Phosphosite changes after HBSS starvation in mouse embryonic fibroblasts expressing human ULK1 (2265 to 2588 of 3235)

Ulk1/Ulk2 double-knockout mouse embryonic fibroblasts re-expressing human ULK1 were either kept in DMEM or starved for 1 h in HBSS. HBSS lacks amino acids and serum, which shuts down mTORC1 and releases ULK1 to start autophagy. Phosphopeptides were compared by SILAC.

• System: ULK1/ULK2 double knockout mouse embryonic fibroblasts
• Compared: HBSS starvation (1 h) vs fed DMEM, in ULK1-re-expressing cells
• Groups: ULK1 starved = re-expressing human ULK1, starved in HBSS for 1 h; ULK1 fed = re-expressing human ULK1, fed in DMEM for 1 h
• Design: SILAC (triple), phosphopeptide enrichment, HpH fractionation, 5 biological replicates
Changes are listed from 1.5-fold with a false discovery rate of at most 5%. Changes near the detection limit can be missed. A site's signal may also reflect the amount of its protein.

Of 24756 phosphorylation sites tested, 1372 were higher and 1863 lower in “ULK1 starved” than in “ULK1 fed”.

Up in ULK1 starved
gene	site	accession	factor
Smpd5	S2	D6MZJ6	1.6-fold
Tsc22d2	S587	E9Q7M2	1.6-fold
Zswim8	S590	Q3UHH1	1.6-fold
Necap1	T211	Q9CR95	1.6-fold
Herc2	S1566	Q4U2R1	1.6-fold
Numa1	S1782	E9Q7G0	1.6-fold
Mast2	S1462	Q60592	1.6-fold
Sh3kbp1	S631	Q8R550	1.6-fold
Slain2	S414	Q8CI08	1.6-fold
Unc119	S41	Q9Z2R6	1.6-fold
Phactr4	T425	Q501J7	1.6-fold
Trak1	S716	Q6PD31	1.6-fold
Eif2b5	S500	Q8CHW4	1.6-fold
Spag1	S739 and/or S740	Q80ZX8	1.6-fold
Bod1l	S2920	E9Q6J5	1.6-fold
Dlgap5	S70	Q8K4R9	1.6-fold
Tbc1d10a	S18	P58802	1.6-fold
Tbc1d10b	S129	Q8BHL3	1.6-fold
Mapk8ip3	S755	Q9ESN9	1.6-fold
Katnip	S774	Q8C753	1.6-fold
Apobr	S749	Q8VBT6	1.6-fold
Cr1l	S464	Q64735	1.6-fold
Stam	S156	P70297	1.6-fold
Gbf1	S347	Q6DFZ1	1.6-fold
Atxn2l	S503	Q7TQH0	1.6-fold
Sh3bp4	S245	Q921I6	1.6-fold
Dnttip2	S300	Q8R2M2	1.6-fold
Shkbp1	S621	Q6P7W2	1.6-fold
Kif4	S811	P33174	1.6-fold
Ube2o	S833	Q6ZPJ3	1.6-fold
Map7d1	S275	A2AJI0	1.6-fold
Xpc	S349	P51612	1.6-fold
Pdlim1	S185	O70400	1.6-fold
Micall2	S553	Q3TN34	1.6-fold
Clasp1	T708	Q80TV8	1.6-fold
Ubqln2	S25	Q9QZM0	1.6-fold
Ppp6r3	S823	Q922D4	1.6-fold
Arid1a	S1942	A2BH40	1.6-fold
Clasp2	S531	Q8BRT1	1.6-fold
Huwe1	S3754	Q7TMY8	1.6-fold
Gng10	S3	Q9CXP8	1.6-fold
Tsc1	S518	Q9EP53	1.6-fold
Tdp1	S132	Q8BJ37	1.6-fold
Appl1	S401	Q8K3H0	1.6-fold
Psip1	S118	Q99JF8	1.6-fold
Chordc1	S139	Q9D1P4	1.6-fold
Ssh3	S9	Q8K330	1.6-fold
Tcf20	T1792	Q9EPQ8	1.6-fold
Commd10	S155	Q8JZY2	1.6-fold
Akap12	S631	Q9WTQ5	1.6-fold
Tnks1bp1	T533	P58871	1.6-fold
Enah	S740	Q03173	1.6-fold
Ttll12	S290	Q3UDE2	1.6-fold
Cdc42bpa	S1697	Q3UU96	1.6-fold
Bard1	T381	O70445	1.6-fold
Chaf1b	S417	Q9D0N7	1.6-fold
Map1a	S2209	Q9QYR6	1.6-fold
Fbxo9	S126	Q8BK06	1.6-fold
Tp53bp2	S479	Q8CG79	1.6-fold
Recql5	S773	Q8VID5	1.6-fold
Atad5	S1004	Q4QY64	1.6-fold
Zfpm2	S900	Q8CCH7	1.6-fold
Agap1	S521	Q8BXK8	1.6-fold
Rplp1	S101	P47955	1.5-fold
Ccdc9b	S399	A3KGF9	1.5-fold
Flcn	S571	Q8QZS3	1.5-fold
Tango6	S561	Q8C3S2	1.5-fold
R3hdm4	S7	Q4VBF2	1.5-fold
Zzef1	S1475	Q5SSH7	1.5-fold
Wnk1	S2007	P83741	1.5-fold
Abcf3	S543	Q8K268	1.5-fold
Ubr4	S3336	A2AN08	1.5-fold
Fas	S258	P25446	1.5-fold
Nhlrc2	Y403	Q8BZW8	1.5-fold
Arfgef2	S1532	A2A5R2	1.5-fold
Neurl4	S504	Q5NCX5	1.5-fold
Rnf214	S500	Q8BFU3	1.5-fold
Hsf1	S303	P38532	1.5-fold
Klhl26	S13	Q8BGY4	1.5-fold
Srrm2	S960	Q8BTI8	1.5-fold
Nckap5l	S489	Q6GQX2	1.5-fold
Tecpr2	S408	Q3UH45	1.5-fold
Rfc4	S29	Q99J62	1.5-fold
Scx	S160	Q64124	1.5-fold
Tram2	S332	Q924Z5	1.5-fold
Vim	S144	P20152	1.5-fold
Pih1d1	S12	Q9CQJ2	1.5-fold
Marcksl1	S22	P28667	1.5-fold
Arhgef19	S336	Q8BWA8	1.5-fold
Dgkq	S22	Q6P5E8	1.5-fold
Snx5	S193	Q9D8U8	1.5-fold
Tsc22d4	T183	Q9EQN3	1.5-fold
Bclaf1	S500	Q8K019	1.5-fold
Polr2c	S124	P97760	1.5-fold
Pcm1	S1434	Q9R0L6	1.5-fold
Arfip1	S44	G5E8V9	1.5-fold
Vim	S56	P20152	1.5-fold
Gas2l1	S352	Q8JZP9	1.5-fold
Mplkip	S46	Q9D011	1.5-fold
Trmt10a	S22	Q8C1Z8	1.5-fold
Frmd6	S522	Q8C0V9	1.5-fold
Atp2a2	S661	O55143	1.5-fold
Inpp5f	S906	Q8CDA1	1.5-fold
Herc1	S1510	E9PZP8	1.5-fold
Cep170b	S534	Q80U49	1.5-fold
Cfap36	S201	Q8C6E0	1.5-fold
Inpp5f	S1103	Q8CDA1	1.5-fold
Cobll1	T298	Q3UMF0	1.5-fold
Ndc1	S407	Q8VCB1	1.5-fold
Hnrnpul2	S653	Q00PI9	1.5-fold
Mical3	S867	Q8CJ19	1.5-fold
Sart1	S332	Q9Z315	1.5-fold
Dst	T2521	Q91ZU6	1.5-fold
Map1a	S1768 and/or S1772	Q9QYR6	1.5-fold
Palm	S87	Q9Z0P4	1.5-fold
Wnk1	S2024	P83741	1.5-fold
Rhbdf2	S83	Q80WQ6	1.5-fold
Tkt	T305	P40142	1.5-fold
Bcas3	S480	Q8CCN5	1.5-fold
Gtpbp1	S580	O08582	1.5-fold
Triobp	S965	Q99KW3	1.5-fold
Zc3h13	S1093	E9Q784	1.5-fold
Chek2	S265	Q9Z265	1.5-fold
Dgkq	S17	Q6P5E8	1.5-fold
Zdhhc5	S432	Q8VDZ4	1.5-fold
Snap23	S20	O09044	1.5-fold
Chd3	S1653	B1AR17	1.5-fold
Tacc2	S642	Q9JJG0	1.5-fold
Map4	T847	P27546	1.5-fold
Lmf1	S26	Q3U3R4	1.5-fold
Prdm2	S777	A2A7B5	1.5-fold
Pbx2	S151	O35984	1.5-fold
Sf3b1	T313	Q99NB9	1.5-fold
Mia2	S1124	Q91ZV0	1.5-fold
Ahi1	S974	Q8K3E5	1.5-fold
Mkrn2	S139	Q9ERV1	1.5-fold
Vps50	S498	Q8CI71	1.5-fold
Nsfl1c	S114	Q9CZ44	1.5-fold
Tssc4	S316	Q9JHE7	1.5-fold
Vdac2	S116	Q60930	1.5-fold
Lars1	S722	Q8BMJ2	1.5-fold
Eif4ebp1	S100	Q60876	1.5-fold
Surf2	T190	P09926	1.5-fold
Tnks1bp1	S602	P58871	1.5-fold
Heatr6	S23	Q6P1G0	1.5-fold
Gemin5	S48	Q8BX17	1.5-fold
Sec16a	S2058	E9QAT4	1.5-fold
Nsd2	T110	Q8BVE8	1.5-fold
Phf14	S295	Q9D4H9	1.5-fold
Wdr90	S20	Q6ZPG2	1.5-fold
Numa1	T1982	E9Q7G0	1.5-fold
Map1a	S1580	Q9QYR6	1.5-fold
Etv6	T18	P97360	1.5-fold
Bcas3	S893	Q8CCN5	1.5-fold
Dlgap5	S328	Q8K4R9	1.5-fold
Ralgapa2	S373	A3KGS3	1.5-fold
Rai1	T455	Q61818	1.5-fold
Mki67	S2425	E9PVX6	1.5-fold
Irf2bp2	S440	E9Q1P8	1.5-fold
Pask	S612	Q8CEE6	1.5-fold
Pfkp	S772	Q9WUA3	1.5-fold
Map1a	S1789	Q9QYR6	1.5-fold

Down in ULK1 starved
gene_name	residue	accession	factor
Snai1	S92	Q02085	1.9-fold
Ints12	S354	Q9D168	1.9-fold
Tnks1bp1	S1246	P58871	1.9-fold
Dock5	S1788	B2RY04	1.9-fold
Tor1aip1	S79	Q921T2	1.9-fold
Fam110b	S172	Q8C739	1.9-fold
Filip1l	T953	Q6P6L0	1.9-fold
Nfil3	S210	O08750	1.9-fold
Wiz	S1184	O88286	1.9-fold
Raver1	S576	Q9CW46	1.9-fold
Slc4a4	S1069	O88343	1.9-fold
Frmd6	S542	Q8C0V9	1.9-fold
Cobll1	S770	Q3UMF0	1.9-fold
Pola2	T127	P33611	1.9-fold
Frs2	S169	Q8C180	1.9-fold
Alkbh5	S362	Q3TSG4	1.9-fold
Uap1l1	S490	Q3TW96	1.9-fold
Mtus1	S1164	Q5HZI1	1.9-fold
Cbx8	S238	Q9QXV1	1.9-fold
Cad	S1859	B2RQC6	1.9-fold
Zeb2	S705	Q9R0G7	1.9-fold
Sh3bp1	S632	P55194	1.9-fold
Ahnak	T5567	E9Q616	1.9-fold
Rb1cc1	S243	Q9ESK9	1.9-fold
Ppfibp1	S961	Q8C8U0	1.8-fold
Serbp1	S197	Q9CY58	1.8-fold
Ciz1	T529	Q8VEH2	1.8-fold
Nfib	S264	P97863	1.8-fold
Hmga1	T53	P17095	1.8-fold
Rps6ka4	S343	Q9Z2B9	1.8-fold
Dab2	S468	P98078	1.8-fold
Marcks	T79	P26645	1.8-fold
Eif4b	S16	Q8BGD9	1.8-fold
Cenpc	T611	P49452	1.8-fold
Cdk14	S119	O35495	1.8-fold
Lmnb1	S24	P14733	1.8-fold
Pcbp2	S268	Q61990	1.8-fold
Tmsb10	S12	Q6ZWY8	1.8-fold
Rhbdf1	S391	Q6PIX5	1.8-fold
Pola2	S147	P33611	1.8-fold
Mbd5	S264	B1AYB6	1.8-fold
Mast4	S2517	Q811L6	1.8-fold
Arl6ip6	S80	Q8BH07	1.8-fold
Itsn1	S971	Q9Z0R4	1.8-fold
Trip6	S92	Q9Z1Y4	1.8-fold
Pnn	S698	O35691	1.8-fold
Irx1	S325	P81068	1.8-fold
Oxr1	S202	Q4KMM3	1.8-fold
Pak2	S152	Q8CIN4	1.8-fold
Evl	S257	P70429	1.8-fold
Slc33a1	S16	Q99J27	1.8-fold
Eif4enif1	S341	Q9EST3	1.8-fold
Wdr91	S255	Q7TMQ7	1.8-fold
Usp36	S610	B1AQJ2	1.8-fold
Foxk1	S427	P42128	1.8-fold
Enkd1	S182	Q7TSV9	1.8-fold
Rhbdf1	S61	Q6PIX5	1.8-fold
Synm	S1049	Q70IV5	1.8-fold
Srbd1	S174	Q497V5	1.8-fold
Mcm4	S119	P49717	1.8-fold
Pdzd2	S1985	E9Q1M1	1.8-fold
Knl1	S60	Q66JQ7	1.8-fold
Ahnak	S2985	E9Q616	1.8-fold
Ablim1	S502	Q8K4G5	1.8-fold
Orc6	S206	Q9WUJ8	1.8-fold
Fam13c	S130	Q9DBR2	1.8-fold
Ahnak	S5536	E9Q616	1.8-fold
Sorbs3	S459	Q9R1Z8	1.8-fold
Utrn	S3295	E9Q6R7	1.8-fold
Bacc1	S110	Q9DCT6	1.8-fold
Znf609	S1057	Q8BZ47	1.8-fold
Rxra	S22	P28700	1.8-fold
Atad2	S892	Q8CDM1	1.8-fold
Cenpc	S612	P49452	1.8-fold
Mki67	S2934	E9PVX6	1.8-fold
Mxra7	S118	Q9CZH7	1.8-fold
Prrc2a	S1757	Q7TSC1	1.8-fold
Rbm7	S203	Q9CQT2	1.8-fold
Edc3	S131	Q8K2D3	1.8-fold
Ndc1	S434	Q8VCB1	1.8-fold
Ncoa4	S4	Q5U4H9	1.8-fold
Anks1a	S903	P59672	1.8-fold
Cdk14	S95	O35495	1.8-fold
Anks1a	S636	P59672	1.8-fold
Atp2b1	S1140	G5E829	1.8-fold
Kdm2a	T550	P59997	1.8-fold
Epb41	S154	P48193	1.8-fold
Ahrr	S380	Q3U1U7	1.8-fold
Spty2d1	S278	Q68FG3	1.8-fold
Ahnak	S3017	E9Q616	1.8-fold
Runx1	T14	Q03347	1.8-fold
Dek	S247 and/or S248	Q7TNV0	1.8-fold
Trip12	S1024	G5E870	1.8-fold
Mxra7	Y117	Q9CZH7	1.8-fold
Ankle2	S275	Q6P1H6	1.8-fold
Ppp1r15b	S597	Q8BFW3	1.8-fold
Lmo7	S982	E9PYF4	1.8-fold
Dstn	S3	Q9R0P5	1.8-fold
Ahnak	S217	E9Q616	1.8-fold
Ttll4	S1136	Q80UG8	1.8-fold
Tex264	S238	E9Q137	1.8-fold
Ppfia1	S797	B2RXQ2	1.8-fold
Marcks	S128	P26645	1.8-fold
Camk2d	S330	Q6PHZ2	1.8-fold
Slc12a4	S47	Q9JIS8	1.8-fold
Dhx38	S1195	Q80X98	1.8-fold
Pcm1	S93	Q9R0L6	1.8-fold
Phf3	S1882	B2RQG2	1.8-fold
Cnksr3	S433	Q8BMA3	1.8-fold
Larp4b	S570	Q6A0A2	1.8-fold
Pard3	S834	Q99NH2	1.8-fold
Tanc2	T434	A2A690	1.8-fold
Ppfia1	T795	B2RXQ2	1.8-fold
Eif4a3	S12	Q91VC3	1.8-fold
Marcks	S113	P26645	1.8-fold
Dgcr8	S377	Q9EQM6	1.8-fold
Plekha1	S375	Q8BUL6	1.8-fold
Fyttd1	T14	Q91Z49	1.8-fold
Tfdp1	S23	Q08639	1.8-fold
Znf532	S297	Q6NXK2	1.8-fold
Mki67	S2103	E9PVX6	1.8-fold
Znf326	S118	O88291	1.8-fold
Klf3	S249	Q60980	1.8-fold
Zbtb20	S225	Q8K0L9	1.8-fold
Gtf2e2	S31	Q9D902	1.8-fold
Znf592	S1089	Q8BHZ4	1.8-fold
Tacc1	S284	Q6Y685	1.8-fold
Helb	S1026	Q6NVF4	1.8-fold
Rps6ka4	S347	Q9Z2B9	1.8-fold
Ahctf1	S1218	Q8CJF7	1.8-fold
Znf768	S100	Q8R0T2	1.8-fold
Foxk1	S406	P42128	1.8-fold
Baiap2l1	S261	Q9DBJ3	1.8-fold
Hnrnpa1	S91	P49312	1.8-fold
Eps15	S798	P42567	1.8-fold
Srek1ip1	S96	Q4V9W2	1.8-fold
Rif1	S2125	Q6PR54	1.8-fold
Brd2	T6	Q7JJ13	1.8-fold
Tnrc18	S199	Q80WC3	1.8-fold
Rbm7	S136	Q9CQT2	1.8-fold
Rassf1	S203	Q99MK9	1.8-fold
Zfp644	T165	E9QA22	1.8-fold
Rnf6	S559	Q9DBU5	1.8-fold
Synm	S172	Q70IV5	1.8-fold
Tnks1bp1	S1212	P58871	1.8-fold
Rif1	S391	Q6PR54	1.8-fold
Sptan1	S1323	P16546	1.8-fold
Atl1	S10	Q8BH66	1.8-fold
Kirrel1	S674	Q80W68	1.8-fold
Efr3a	S220	Q8BG67	1.8-fold
Hdac1	S406	O09106	1.8-fold
Efhd2	S74	Q9D8Y0	1.8-fold
Rprd2	S1203	Q6NXI6	1.8-fold
Slc4a10	S238	Q5DTL9	1.8-fold
Fam193a	S648	Q8CGI1	1.8-fold
Pkn2	S359	Q8BWW9	1.8-fold
Phf23	S313	Q8BSN5	1.8-fold
Sp2	S78	Q9D2H6	1.8-fold
Casp8ap2	S1532	Q9WUF3	1.8-fold
Toe1	S349	Q9D2E2	1.8-fold
Tor1aip1	S60	Q921T2	1.8-fold
Arhgap35	S589	Q91YM2	1.8-fold